EPB41L1 Band 4.1-like protein 1, Homo sapiens [Q9H4G0] (entries 1 to 292 of 876)

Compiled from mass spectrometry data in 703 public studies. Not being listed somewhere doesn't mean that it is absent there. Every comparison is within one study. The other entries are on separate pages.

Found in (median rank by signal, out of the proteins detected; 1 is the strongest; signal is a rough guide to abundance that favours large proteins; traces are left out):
A549-hACE2 cells [#250 of 6700 (1 study)]
A549-hACE2 cells (Homo sapiens with Severe acute respiratory syndrome coronavirus 2) [#260 of 6700 (1 study)]
temporal cortex [#240 of 4800 (2 studies, 180 to 290)]
HCCLM3 cells [#270 of 5800 (1 study)]
hippocampus [#270 of 4100 (4 studies, 150 to 490)]
dorsolateral prefrontal cortex [#230 of 2800 (1 study)]
prefrontal cortex [#170 of 1600 (3 studies, 150 to 750)]
hippocampal graft (Homo sapiens with Mus musculus) [#400 of 7600 (1 study)]
HaCaT cells (Homo sapiens with Human alphaherpesvirus 1) [#350 of 5800 (1 study)]
parietal cortex [#300 of 3700 (1 study)]
middle temporal gyrus [#290 of 3200 (1 study)]
HPAF-II cells [#270 of 2700 (3 studies, 200 to 400)]
cerebral cortex [#360 of 4600 (6 studies, 130 to 690)]
motor cortex [#300 of 3000 (1 study)]
temporal lobe [#340 of 3800 (1 study)]
olfactory bulb [#310 of 3000 (2 studies, 240 to 380)]
cortical organoids [#390 of 4900 (4 studies, 210 to 920)]
sensorimotor cortex [#320 of 3200 (1 study)]
kidney tubulointerstitium [#480 of 6800 (1 study)]
substantia nigra [#350 of 3200 (4 studies, 85 to 880)]
Hs 766T cells [#310 of 2400 (2 studies, 280 to 330)]
brain [#430 of 4500 (4 studies, 390 to 830)]
dentate gyrus [#460 of 4900 (1 study)]
frontal cortex [#390 of 3500 (6 studies, 220 to 730)]
occipital cortex [#410 of 3800 (1 study)]
iPSC-derived retinal pigment epithelium [#580 of 7600 (1 study)]
iPSC-derived neural cells [#610 of 8300 (1 study)]
CA1 region of hippocampus [#500 of 5300 (1 study)]
midbrain organoids [#450 of 4400 (2 studies, 290 to 620)]
glioblastoma tumor [#390 of 3100 (1 study)]
brain parenchyma [#170 of 570 (1 study)]
OE33 cells [#480 of 4600 (2 studies, 370 to 590)]
cerebellum [#440 of 3700 (5 studies, 220 to 650)]
brainstem [#460 of 4000 (1 study)]
lens [#230 of 880 (2 studies, 200 to 260)]
perirhinal cortex [#580 of 4900 (1 study)]
retina [#540 of 4100 (2 studies, 320 to 750)]
Purkinje cells [#490 of 3400 (1 study)]
HaCaT cells [#470 of 2900 (8 studies, middle half 400 to 650)]
AsPC-1 cells [#560 of 4000 (3 studies, 450 to 600)]
KM12SM cells [#720 of 6700 (1 study)]
SK-BR-3 cells [#660 of 5600 (3 studies, 260 to 1600)]
spinal cord [#260 of 820 (1 study)]
urothelial tumoroids [#560 of 3800 (1 study)]
A-498 cells [#660 of 5300 (2 studies, 430 to 900)]
pluripotent stem cell-derived neurons [#580 of 4100 (1 study)]
Caco-2 cells (Homo sapiens with Severe acute respiratory syndrome coronavirus 2) [#660 of 5100 (4 studies, 580 to 1800)]
neural retina [#270 of 810 (1 study)]
iris [#500 of 2800 (1 study)]
SCC61 cells [#540 of 3300 (1 study)]
ABC-1 cells [#550 of 3300 (1 study)]
LNCaP AI cells [#790 of 6700 (1 study)]
white matter [#430 of 2000 (6 studies, 88 to 550)]
subplate [#280 of 830 (1 study)]
KM12C cells [#820 of 6800 (1 study)]
MFM223 and MDA-MB-231 cells [#840 of 6900 (1 study)]
urothelial tumor cells [#630 of 3700 (1 study)]
entorhinal cortex [#720 of 4800 (1 study)]
colorectal cancer organoids [#830 of 6200 (3 studies, 750 to 1300)]
BT-20 cells [#820 of 6000 (2 studies, 470 to 1200)]
SW1990 cells [#890 of 7000 (1 study)]
A549-ACE2 cells [#840 of 6000 (2 studies, 360 to 1300)]
iPSC-derived midbrain dopaminergic neurons [#890 of 6800 (2 studies, 500 to 1300)]
nasal epithelium ALI culture [#720 of 4300 (1 study)]
A549 cells (Homo sapiens with Severe acute respiratory syndrome coronavirus 2) [#710 of 4100 (4 studies, 310 to 1100)]
A549-ACE2 cells (Homo sapiens with Severe acute respiratory syndrome coronavirus 2) [#880 of 6000 (2 studies, 380 to 1400)]
nasal epithelium ALI culture (Homo sapiens with Severe acute respiratory syndrome coronavirus 2) [#760 of 4300 (1 study)]
cerebellar white matter [#360 of 890 (1 study)]
Calu-3 cells (Homo sapiens with Severe acute respiratory syndrome coronavirus 2) [#1100 of 7400 (4 studies, 570 to 1800)]
A549 cells [#980 of 6200 (30 studies, middle half 660 to 1200)]
NCI-H292 cells [#560 of 2000 (1 study)]
iPSC-derived cortical neurons [#930 of 5500 (2 studies, 40 to 1800)]
Caco-2 cells [#880 of 4900 (6 studies, 590 to 2300)]
glioblastoma cells [#1000 of 6400 (5 studies, 670 to 2200)]
gastric cancer cell lines [#1100 of 7500 (1 study)]
OE19 cells [#730 of 3200 (1 study)]
Caki-2 cells [#740 of 3300 (1 study)]
pancreatic cancer cell lines [#770 of 3500 (1 study)]
intestinal organoid monolayers (Homo sapiens with microbial community) [#1100 of 6300 (1 study)]
MDA-MB-468 cells [#1000 of 5600 (5 studies, 930 to 1100)]
A549 cells (Homo sapiens with Influenza A virus) [#1100 of 7100 (4 studies, 550 to 1500)]
skin-derived mast cells [#870 of 4100 (1 study)]
AGS cells [#990 of 5200 (2 studies, 650 to 1300)]
colon goblet cells [#1100 of 6800 (1 study)]
A549 cells (Homo sapiens with Human adenovirus C serotype 5) [#1000 of 5600 (1 study)]
ovarian carcinoma [#930 of 4400 (1 study)]
HPNE cells [#990 of 4900 (1 study)]
medulla oblongata [#780 of 2900 (1 study)]
MCF7 and T47D cells [#1200 of 7400 (1 study)]
A549 cells (Homo sapiens with Influenza B virus) [#1100 of 5300 (1 study)]
SW1463 cells [#1400 of 8600 (1 study)]
cerebral organoids [#1200 of 6500 (6 studies, 860 to 2800)]
HPAC cells [#750 of 2400 (3 studies, 570 to 1100)]
head and neck squamous cell carcinoma tumor [#1500 of 9200 (1 study)]
D283 Med cells [#1500 of 9600 (1 study)]
monocyte-derived macrophages [#1000 of 4300 (5 studies, 480 to 3300)]
Calu-3 cells [#1300 of 7400 (2 studies, 580 to 2100)]
KM12L4a cells [#1200 of 5600 (1 study)]
tear fluid [#810 of 2700 (6 studies, 560 to 1100)]
honeycomb cyst airway [#930 of 3500 (1 study)]
iPSC-derived neurons [#1300 of 6600 (3 studies, 890 to 2800)]
adrenal gland [#1200 of 6300 (3 studies, 1100 to 1600)]
JJN-3 cells [#1400 of 8400 (1 study)]
cerebellar cortex [#540 of 1100 (2 studies, 480 to 600)]
striatum [#460 of 840 (1 study)]
H441 cells [#1400 of 7600 (3 studies, 1100 to 1600)]
induced hepatocytes [#1200 of 5900 (1 study)]
LS1034 cells [#1400 of 7900 (1 study)]
SW480 cells [#1400 of 7400 (6 studies, 870 to 5000)]
kidney [#960 of 3400 (6 studies, 410 to 1300)]
iPSC-derived neuronal cells [#1400 of 7600 (1 study)]
high-grade glioma [#970 of 3500 (2 studies, 920 to 1000)]
pancreatic ductal adenocarcinoma xenograft (Homo sapiens with Mus musculus) [#880 of 2800 (1 study)]
kidney tubular epithelial cells [#1600 of 9200 (1 study)]
induced neurons [#1300 of 5900 (5 studies, 310 to 4800)]
anterior lens capsule [#1200 of 5500 (1 study)]
retinal pigment epithelium [#1400 of 7100 (1 study)]
bronchial epithelial cells [#1000 of 3700 (1 study)]
pancreatic tumor [#1500 of 7600 (3 studies, 1500 to 1600)]
keratinocytes [#1100 of 4000 (2 studies, 84 to 2100)]
lung airway cells [#660 of 1500 (1 study)]
Capan-2 cells [#850 of 2400 (3 studies, 300 to 870)]
kidney tubules [#1200 of 5000 (1 study)]
prostate cancer organoids [#1500 of 7100 (1 study)]
pancreatic islets [#1200 of 4700 (3 studies, 960 to 1400)]
cortical neurons [#840 of 2200 (1 study)]
SUIT-2.028 cells [#760 of 1700 (1 study)]
SiHa cells (Homo sapiens with Human papillomavirus type 16) [#1200 of 3900 (1 study)]
HT-29 cells [#1600 of 7500 (5 studies, 850 to 4100)]
enteroids [#1500 of 6300 (1 study)]
craniopharyngioma [#1100 of 3600 (1 study)]
kidney cortex [#1300 of 4600 (2 studies, 470 to 2100)]
KM12 cells [#1400 of 5500 (2 studies, 370 to 2400)]
esophagus [#990 of 2800 (6 studies, 860 to 1700)]
intestinal epithelial cell monolayers [#1400 of 5500 (1 study)]
SKOV3-IP1 cells [#1500 of 6300 (1 study)]
trophoblast stem cells [#1400 of 5200 (2 studies, 420 to 2300)]
low-grade serous ovarian carcinoma cell lines [#1400 of 5500 (1 study)]
breast [#1400 of 5900 (3 studies, 1000 to 1500)]
RT-112 cells [#970 of 2600 (2 studies, 750 to 1200)]
pancreatic ductal adenocarcinoma cells [#730 of 1400 (1 study)]
granulosa cells [#1200 of 4000 (4 studies, 580 to 2300)]
A549-ACE2 cells (Homo sapiens with Severe acute respiratory syndrome-related coronavirus) [#1500 of 5700 (1 study)]
subcutaneous adipose tissue [#1200 of 3900 (3 studies, 1200 to 1800)]
SNU-C5 cells (Homo sapiens with Escherichia coli) [#1900 of 9100 (1 study)]
nasal secretions [#740 of 1400 (1 study)]
NCI-H1568 cells [#1700 of 7200 (1 study)]
SNU-C5 cells [#1800 of 8000 (1 study)]
cartilage chondrocytes [#1100 of 3100 (1 study)]
iPSC-derived dopaminergic neurons [#1900 of 8800 (1 study)]
medulloblastoma tumor [#1900 of 8300 (1 study)]
EBC-1 cells [#1700 of 7100 (1 study)]
synovial membrane [#1700 of 7000 (1 study)]
Huh1 cells [#1600 of 5900 (2 studies, 1100 to 2100)]
pancreatic neuroendocrine neoplasm [#1700 of 7000 (1 study)]
pancreatic tumor epithelium [#1200 of 3200 (1 study)]
adrenal medulla [#1000 of 2400 (1 study)]
adipose tissue mast cells [#1100 of 3000 (1 study)]
iPSC-derived macrophages [#1300 of 3700 (3 studies, 1100 to 2900)]
lung tumor [#1700 of 6600 (3 studies, 1000 to 1900)]
ARPE-19 cells [#1700 of 6600 (2 studies)]
cancer cell lines [#1700 of 6600 (1 study)]
Ishikawa cells [#1800 of 6800 (1 study)]
colon organoids [#1200 of 3300 (3 studies, 690 to 2300)]
exocrine pancreas [#1600 of 5800 (2 studies, 1300 to 2000)]
LS180 cells [#2300 of 11000 (1 study)]
skeletal muscle [#1500 of 4900 (2 studies, 1300 to 1700)]
paraganglioma [#1300 of 3500 (1 study)]
KYSE-270 cells [#2000 of 8300 (1 study)]
medulloblastoma [#1900 of 7700 (2 studies, 1800 to 2000)]
metastatic pancreatic ductal adenocarcinoma tumor [#1800 of 7000 (1 study)]
proximal tubular epithelial cells [#1800 of 6400 (1 study)]
meninges [#1200 of 2800 (2 studies, 800 to 1500)]
differentiated neural progenitor cells [#1700 of 5900 (1 study)]
skin mast cells [#1200 of 2900 (1 study)]
SUIT-2 cells [#1100 of 2500 (1 study)]
CFPAC-1 cells [#1000 of 2200 (2 studies, 880 to 1200)]
MKN45 cells [#1100 of 2400 (1 study)]
visceral adipose tissue [#1100 of 2400 (2 studies, 870 to 1300)]
SCaBER cells [#1700 of 5400 (1 study)]
A431 cells [#2000 of 7900 (3 studies, 980 to 3000)]
breast tumor [#1500 of 4400 (6 studies, 1000 to 2800)]
ovarian tumor [#2000 of 7300 (3 studies, 2000 to 2400)]
mammary epithelial and breast cancer cell lines [#1500 of 4300 (1 study)]
PSN1 cells [#2200 of 8900 (1 study)]
H4 neuroglioma cells [#1400 of 3500 (1 study)]
EA.hy926 cells [#2100 of 7900 (2 studies, 1200 to 3000)]
A431/CCKBR cells [#1400 of 3500 (1 study)]
tumor [#1900 of 6200 (1 study)]
air-liquid interface bronchial epithelial cultures (Homo sapiens with Rhinovirus C) [#1100 of 1900 (1 study)]
synovial fibroblasts [#1600 of 4100 (2 studies, 940 to 2200)]
iPSC-derived astrocytes (Homo sapiens with JC polyomavirus) [#2100 of 7600 (1 study)]
cardiac fibroblasts [#1600 of 3900 (1 study)]
BE(2)-C cells [#2200 of 7400 (1 study)]
HCC1937 cells [#1600 of 4100 (1 study)]
patient-derived tumoroids [#2100 of 6600 (1 study)]
neurons [#1900 of 5800 (1 study)]
pancreatic stroma [#1900 of 5300 (1 study)]
MDA-MB-415 cells [#1600 of 4000 (1 study)]
colon [#1700 of 4400 (5 studies, 990 to 2600)]
pericytes [#2100 of 6500 (1 study)]
thoracic aorta [#2100 of 6800 (1 study)]
nasal mucosa [#1600 of 4000 (1 study)]
valve interstitial cells [#2200 of 7600 (1 study)]
femoral artery [#1600 of 3600 (1 study)]
urinary bladder [#1700 of 4600 (1 study)]
N/TERT-1 keratinocytes [#2200 of 6900 (1 study)]
SK-OV-3 cells [#1700 of 4400 (4 studies, 1200 to 2400)]
MKN cells [#1200 of 2200 (1 study)]
cortical plate [#1300 of 2600 (1 study)]
esophageal epithelium [#1300 of 2500 (1 study)]
KCNR cells [#2500 of 8700 (1 study)]
lung [#1800 of 4600 (6 studies, 150 to 5600)]
NCI-H2030 cells [#2100 of 6200 (1 study)]
SW480 and SW620 cells [#1600 of 3700 (1 study)]
HFE145 cells [#1300 of 2400 (1 study)]
1321N1 cells [#2800 of 11000 (1 study)]
pancreas [#1600 of 3600 (6 studies, 530 to 1700)]
MCF-7 cells [#2200 of 6400 (19 studies, middle half 1600 to 3000)]
PNT1A cells [#2000 of 5300 (1 study)]
iPSC-derived astrocytes [#2300 of 6800 (4 studies, 1200 to 4400)]
trigeminal ganglion [#1300 of 2300 (1 study)]
colorectal adenoma [#2000 of 5200 (2 studies, 1200 to 2800)]
iPSC-derived cardiomyocytes [#2200 of 6400 (2 studies, 850 to 3600)]
bronchoalveolar lavage fluid [#1200 of 2000 (3 studies, 1100 to 2800)]
cultured adipocytes [#2200 of 6000 (1 study)]
luminal progenitor cells [#2200 of 5800 (1 study)]
NCI-H838 cells [#1600 of 3100 (1 study)]
cultured cancer cells [#2600 of 8300 (1 study)]
exocrine pancreas parenchyma [#1400 of 2500 (1 study)]
dermal microvascular endothelial cells [#2300 of 6500 (1 study)]
osteoblasts [#2400 of 7100 (1 study)]
DLD-1 cells [#1800 of 3800 (9 studies, middle half 1500 to 2100)]
GAMG cells [#2400 of 7000 (2 studies, 1800 to 3100)]
SK-MEL-28 cells [#3000 of 11000 (1 study)]
mesenchymal stem cells [#2500 of 7200 (2 studies, 2000 to 2900)]
NCI-H660 cells [#2800 of 9500 (1 study)]
choroid plexus organoids [#2400 of 6300 (1 study)]
oral squamous cell carcinoma [#2000 of 4600 (1 study)]
MM.1S cells [#2500 of 6800 (3 studies, 1900 to 2900)]
fibroblasts (Homo sapiens with Human betaherpesvirus 5) [#2500 of 6900 (1 study)]
trophectoderm-like cells [#2800 of 8600 (1 study)]
OECM-1 cells [#2500 of 6700 (1 study)]
BeWo b30 cells [#1900 of 4000 (1 study)]
pericytes (Homo sapiens with Severe acute respiratory syndrome coronavirus 2) [#2400 of 6500 (1 study)]
articular chondrocytes [#2600 of 7200 (1 study)]
dermal fibroblasts [#2300 of 5700 (5 studies, 1400 to 3600)]
PC-3 cells [#2500 of 6900 (7 studies, 1600 to 4100)]
BxPC-3 cells [#1500 of 2400 (1 study)]
HFFF-TERT fibroblasts (Homo sapiens with Human betaherpesvirus 5) [#2600 of 7000 (2 studies, 2300 to 2800)]
SEM cells [#2800 of 8100 (1 study)]
breast cell lines [#1500 of 2300 (1 study)]
frontal lobe [#1700 of 3000 (1 study)]
pericytes (Homo sapiens with Human immunodeficiency virus 1 with Severe acute respiratory syndrome coronavirus 2) [#2500 of 6500 (1 study)]
HK-2 cells [#2100 of 4600 (2 studies, 1600 to 2700)]
brain organoids (Homo sapiens with Oropouche virus) [#2300 of 5200 (1 study)]
EGI-1 cells [#2400 of 5800 (1 study)]
organotypic epidermis [#2600 of 6700 (1 study)]
MDA-MB-231 cells [#2500 of 6200 (13 studies, middle half 1900 to 3600)]
endothelial colony forming cells [#2900 of 8300 (1 study)]
HMC3 cells [#2900 of 8100 (2 studies, 2500 to 3300)]
T47D cells [#2200 of 4800 (7 studies, 1300 to 2500)]
THP-1 macrophages [#1800 of 3200 (2 studies, 600 to 3100)]
BT-549 cells [#2700 of 7000 (3 studies, 2500 to 3400)]
SU.86.86 cells [#2900 of 7900 (1 study)]
endometrium [#2100 of 4000 (1 study)]
bone marrow mesenchymal stromal cells [#2300 of 4800 (2 studies, 2000 to 2600)]
temporal artery [#2100 of 4200 (1 study)]
pancreatic cancer cells [#2800 of 7000 (2 studies, 1600 to 3900)]
microglia [#2800 of 7200 (1 study)]
glioblastoma primary cells [#1900 of 3200 (1 study)]
colorectal tumor [#2400 of 5100 (4 studies, 1800 to 3600)]
bone marrow plasma cells [#2300 of 4900 (2 studies, 2100 to 2600)]
brown adipocytes [#1800 of 3100 (1 study)]
aortic smooth muscle cells [#2400 of 5300 (1 study)]
A375 cells [#2600 of 6200 (7 studies, 2300 to 4900)]
TT cells [#3000 of 8100 (1 study)]
GP2d cells [#2600 of 6200 (1 study)]
LM3 cells [#2400 of 5300 (1 study)]
pheochromocytoma cells [#2000 of 3600 (1 study)]
colon mucosa [#2100 of 3700 (4 studies, 1500 to 2300)]
NB1 cells [#3100 of 8300 (2 studies, 2000 to 4200)]
OPM-2 cells [#3100 of 8100 (1 study)]
Huh7 cells (Homo sapiens with Severe acute respiratory syndrome coronavirus 2) [#2200 of 4200 (1 study)]
right atrium [#2500 of 5200 (2 studies, 2400 to 2600)]
blood outgrowth endothelial cells [#3100 of 8300 (1 study)]
carotid atherosclerotic plaque [#2300 of 4400 (1 study)]
HCT116 cells [#2800 of 6700 (14 studies, middle half 2400 to 3600)]
left atrium [#2500 of 5300 (1 study)]
PL45 cells [#1700 of 2500 (1 study)]
skin [#2300 of 4500 (4 studies, 1800 to 3200)]
NT2-D1 cells [#2500 of 5000 (1 study)]